**Homo sapiens SAV1 Protein salvador homolog 1**

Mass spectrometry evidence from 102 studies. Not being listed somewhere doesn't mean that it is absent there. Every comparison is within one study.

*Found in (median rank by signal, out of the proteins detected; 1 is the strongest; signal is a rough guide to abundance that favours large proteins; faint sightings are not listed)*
HEK293 Flp-In cells — #1200 of 8400 (1 study)
articular chondrocytes — #1400 of 7200 (1 study)
Panc 10.05 cells — #1900 of 5500 (1 study)
platelets — #1800 of 3500 (3 studies, 1800 to 2500)
BJ-5ta cells — #2500 of 6400 (1 study)
D283 Med cells — #3100 of 9600 (1 study)
mesenchymal stem cells — #2700 of 6800 (1 study)
blood platelets — #2200 of 3700 (2 studies, 1500 to 2900)
MDA-MB-231 cells — #3500 of 7900 (4 studies, 1700 to 5600)
embryonic stem cells — #4100 of 9000 (3 studies, 4000 to 6000)
SH-SY5Y cells — #4300 of 9400 (3 studies, 1500 to 6600)
synovial fibroblasts — #3500 of 6000 (1 study)
luminal progenitor cells — #3500 of 5800 (1 study)
SNU-C5 cells (Homo sapiens with Escherichia coli) — #4400 of 9100 (1 study)
SNU-C5 cells — #4100 of 8000 (1 study)
NCI-H292 cells — #3600 of 6000 (1 study)
Hs 578T cells — #3400 of 5500 (1 study)
U2OS cells — #4500 of 8100 (4 studies, 4400 to 6900)
SW480 cells — #4800 of 8800 (2 studies, 4700 to 4900)
HFFF-TERT fibroblasts (Homo sapiens with human cytomegalovirus) — #3900 of 5800 (1 study)
OVCAR-8 cells — #4100 of 6300 (2 studies, 4100 to 4200)
PC-3 cells — #4700 of 8300 (2 studies, 4500 to 5000)
1321N1 cells — #5400 of 11000 (1 study)
HEK293T cells — #4600 of 7600 (5 studies, 4000 to 6400)
NCI-H1568 cells — #4500 of 7200 (1 study)
RKO cells — #4600 of 7400 (1 study)
skin tumor — #4300 of 6500 (1 study)
prostate cancer cells — #5300 of 9600 (1 study)
prostate cancer organoids — #4500 of 7100 (1 study)
HCT116 cells — #4800 of 7800 (7 studies, 3300 to 5500)
Flp-In T-REx 293 cells — #5000 of 8300 (1 study)
peripheral blood mononuclear cells — #4500 of 6600 (1 study)
MCF7 cells — #4500 of 6400 (3 studies, 3500 to 4900)
jejunal enteroids — #4600 of 6700 (1 study)
iPSC-derived cardiomyocytes — #5800 of 11000 (1 study)
HEK293 cells — #4900 of 7700 (8 studies, middle half 4100 to 5200)
HFFF-TERT fibroblasts — #4800 of 7000 (1 study)
DAOY cells — #4800 of 7000 (1 study)
DLD-1 cells — #5600 of 9300 (2 studies, 5300 to 5900)
MDA-MB-468 cells — #6000 of 11000 (1 study)
HFFF-TERT fibroblasts (Homo sapiens with Vaccinia virus) — #4900 of 7200 (1 study)
HaCaT cells — #5500 of 9000 (2 studies, 4500 to 6600)
induced pluripotent stem cells — #5200 of 8000 (5 studies, 4500 to 5800)
embryoid bodies — #5700 of 9500 (1 study)
MD55A3 cells — #5200 of 7700 (1 study)
iPSC-derived retinal pigment epithelium — #5200 of 7600 (1 study)
HAP1 cells — #5400 of 7900 (2 studies, 4900 to 5900)
kidney tubular epithelial cells — #5900 of 9200 (1 study)
LS180 cells — #6400 of 11000 (1 study)
OCI-Ly1 cells — #5500 of 7900 (1 study)
Huh7 cells — #6900 of 11000 (1 study)
NCI-H660 cells — #6500 of 9500 (1 study)
SK-MEL-28 cells — #7400 of 11000 (1 study)

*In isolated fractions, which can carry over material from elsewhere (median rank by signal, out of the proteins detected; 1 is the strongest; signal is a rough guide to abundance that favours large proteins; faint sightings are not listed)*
SW480 cells, culture medium — #640 of 5100 (1 study)

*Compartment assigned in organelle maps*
nucleus — U2OS cells

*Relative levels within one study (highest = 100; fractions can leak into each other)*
SUM149PT cells 100, HCC1143 cells 66, HCC38 cells 56, CAL-51 cells 53, down to MCF7 cells 31
HCC1937 cells 100, MDA-MB-468 cells 67, MDA-MB-231 cells 63, SUM185PE cells 56, down to HCC2157 cells 47
SUP-B15 cells 100, COG-LL-356h cells 91, TANOUE cells 87, NALL-1 cells 86, down to MOLT-17 cells 34
Panc 10.05 cells 100, SW1990 cells 11, HPAC cells 4, AsPC-1 cells 2, down to MIA PaCa-2 cells 1

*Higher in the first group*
Torin vs DMSO [cultured human cells (FamC set)]: 1.3x (n=4)
serum starvation (0.01% FBS, 1 day) vs complete medium [proliferative early-passage human IMR90 lung fibroblasts]: 1.7x (n=3)
iPSC 201B7 vs parental dermal fibroblasts [human induced pluripotent stem cells 201B7 vs human dermal fibroblasts HDF1388 in culture]: 3.8x (n=3)
chronic BRAF-inhibitor resistant vs parental, both DMSO-treated [human K029A melanoma cells]: 2.6x (n=3)
ATP6V1E1 knockdown vs non-targeting control [lysosomes isolated by Lyso-IP from human K562 CRISPRi cells (total lysosomal extract)]: 1.8x (n=3)
palbociclib (7 days) vs DMSO, in serum-containing medium [human MDA-MB-231 breast cancer cells]: 1.6x (n=2)
palbociclib (7 days) vs DMSO, serum-free medium for the last 24 h [human MDA-MB-231 breast cancer cells]: 1.4x (n=3)
5 uM brequinar (7 days) vs DMSO [human PaTu-8902 pancreatic cancer cells]: 1.8x (n=3)

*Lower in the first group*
EBV infection (2 days) vs uninfected [primary B cells isolated from human peripheral blood and cultured]: 1.4x (n=3)
EBV infection (4 days) vs uninfected [primary B cells isolated from human peripheral blood and cultured]: 1.6x (n=3)
EBV infection (7 days) vs uninfected [primary B cells isolated from human peripheral blood and cultured]: 1.6x (n=3)
EBV infection (14 days) vs uninfected [primary B cells isolated from human peripheral blood and cultured]: 1.7x (n=3)
EBV infection (28 days) vs uninfected [primary B cells isolated from human peripheral blood and cultured]: 1.7x (n=3)
cortical organoids (IDMA medium) vs undifferentiated iPSCs [10-week cortical organoids differentiated from human induced pluripotent stem cells vs human induced pluripotent stem cells (UCLiOO017-A-1 line)]: quantified only in iPSC (n=3)
narciclasine (24 h) vs DMSO [human HMC3 microglial cells]: 1.6x (n=3)
10 µM DUBTAC A1 (48 h) vs DMSO [human Huh7 cells]: 1.9x (n=3)
Ngn2-induced neurons (18 days) vs hiPSCs [human hiPSC-derived Ngn2-induced neurons vs human hiPSCs]: 6.9x (n=2)
day 2 vs day 0 of neuronal differentiation [H9 human embryonic stem cells differentiating into induced neurons by NGN2 induction]: 1.5x (n=2)
day 4 vs day 0 of neuronal differentiation [H9 human embryonic stem cells differentiating into induced neurons by NGN2 induction]: 2x (n=2)
day 6 vs day 0 of neuronal differentiation [H9 human embryonic stem cells differentiating into induced neurons by NGN2 induction]: 2.3x (n=2)
day 8 vs day 0 of neuronal differentiation [H9 human embryonic stem cells differentiating into induced neurons by NGN2 induction]: 2.7x (n=2); this study has 2 more such comparisons
day 7 of neuronal induction vs undifferentiated iPSCs [human iPSC-derived cells carrying doxycycline-inducible NGN2, cultured feeder-free]: quantified only in iPSC (n=3)
day 14 of neuronal induction vs undifferentiated iPSCs [human iPSC-derived cells carrying doxycycline-inducible NGN2, cultured feeder-free]: quantified only in iPSC (n=3)
day 17 of differentiation vs day 0 [human induced pluripotent stem cells differentiated into keratinocytes in culture]: 1.7x (n=5)
day 7 of neuronal differentiation vs undifferentiated iPSCs [human KOLF2.1J iPSCs differentiated into neurons in culture]: 2.8x (n=5)
day 10 of neuronal differentiation vs undifferentiated iPSCs [human KOLF2.1J iPSCs differentiated into neurons in culture]: 4.5x (n=5)
day 14 of neuronal differentiation vs undifferentiated iPSCs [human KOLF2.1J iPSCs differentiated into neurons in culture]: 7.7x (n=5)
day 28 of neuronal differentiation vs undifferentiated iPSCs [human KOLF2.1J iPSCs differentiated into neurons in culture]: quantified only in day 0 (n=5)
day 7 of differentiation vs day 0 iPSCs [human Ff-I01 iPSCs differentiated into hepatocyte-like cells in 2D culture]: 1.7x (n=3)
day 9 of differentiation vs day 0 iPSCs [human Ff-I01 iPSCs differentiated into hepatocyte-like cells in 2D culture]: 1.8x (n=3)
day 11 of differentiation vs day 0 iPSCs [human Ff-I01 iPSCs differentiated into hepatocyte-like cells in 2D culture]: 1.7x (n=3)
day 13 of differentiation vs day 0 iPSCs [human Ff-I01 iPSCs differentiated into hepatocyte-like cells in 2D culture]: 2.2x (n=3); this study has 2 more such comparisons
LNCaP prostate cancer cells vs benign RWPE-1 cells, both in MEM [human LNCaP prostate cancer cells vs human RWPE-1 benign prostate epithelial cells]: quantified only in RWPE-1 MEM (n=3)
RMC-7977 (168 h) vs DMSO [human PANC-1 pancreatic cancer cells]: 2.9x (n=3)
TBXT-inhibiting DARPin D4 vs control DARPin E3_5, both with non-targeting sgRNA [human UM-Chor1 chordoma cells expressing Cas9]: 2x (n=3)
TBXT-inhibiting DARPin D4 vs control DARPin E3_5, both with IGFBP3 knockout [human UM-Chor1 chordoma cells expressing Cas9]: 2.3x (n=3)

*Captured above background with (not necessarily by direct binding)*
RAF1-TurboID vs GFP-TurboID, both in full medium [streptavidin pull-downs of biotinylated proteins from human cells with doxycycline-inducible TurboID fusions]: 2.4x (n=3)
RAF1 catalytic domain-TurboID vs GFP-TurboID, both amino acid starved for 30 min [streptavidin pull-downs of biotinylated proteins from human cells with doxycycline-inducible TurboID fusions]: 2.3x (n=3)
TOM20-miniTurbo BioID vs CPT1A-miniTurbo BioID control [streptavidin pull-downs of biotinylated proteins from human HCT116 cells expressing endogenous miniTurbo fusions]: 11x (n=2)
wild-type iRhom2-3xHA pull-down vs GFP control [anti-HA immunoprecipitates from human HEK293 cells stably expressing GFP or HA-tagged mouse iRhom2]: quantified only in wild-type iRhom2 (n=3)
TurboID-CFTR WT pull-down vs non-transfected cells [streptavidin pull-downs of biotinylated proteins from human HEK293 cells]: quantified only in TurboID-CFTR WT (n=4)
HA-miniTurboID-DPP9 S730A pull-down vs cells without bait, both with thapsigargin [streptavidin pull-downs of biotinylated proteins from human HEK293 DPP9 knockout Flp-In T-REx cells]: 15x (n=2)
TurboID::SQSTM1 pull-down vs TurboID alone [streptavidin pull-downs of biotinylated proteins from human HEK-293T cells transduced with lentiviral constructs]: 12x (n=4)
AS25 monobody pull-down vs HA4 Y87A control monobody pull-down [streptavidin pull-downs with biotinylated monobodies from human K562 cell lysate]: quantified only in AS25 (n=3)

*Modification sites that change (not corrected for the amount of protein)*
S27 phosphorylation (Q9H4B6): 14H SGK inhibitor vs DMSO, both with IGF1 [human HEK293 cells]: 1.9x lower (n=3)
S27 phosphorylation (Q9H4B6): LB-100 (4 µM, 12 h) vs untreated [human SW-480 colorectal adenocarcinoma cells]: 1.8x higher (n=4)
S36 phosphorylation (Q9H4B6): 10% serum (10 min) vs untreated [human BT-474 cells]: 11x lower (n=4)
S90 phosphorylation (Q9H4B6): 10% serum (10 min) vs untreated [human ML-1 cells]: 4x higher (n=4)
S94 phosphorylation (Q9H4B6): hypoxia and glucose deprivation vs normoxia and glucose-replete [human 5637 bladder cancer cells]: 2.5x higher (n=3)
S94 phosphorylation (Q9H4B6): 10% serum (10 min) vs untreated [human cardiac myocytes (HCM) in culture]: 1.7x higher (n=4)
S94 phosphorylation (Q9H4B6): Salmonella infection (30 min) vs uninfected [human HCT116 cells]: 1.6x higher (n=3)
S94 phosphorylation (Q9H4B6): Salmonella infection (2 h) vs uninfected [human HCT116 cells]: 1.6x higher (n=3)
S94 phosphorylation (Q9H4B6): 2 µM rosiglitazone vs solvent control [differentiated human SGBS adipocytes at day 12]: 1.6x higher (n=4)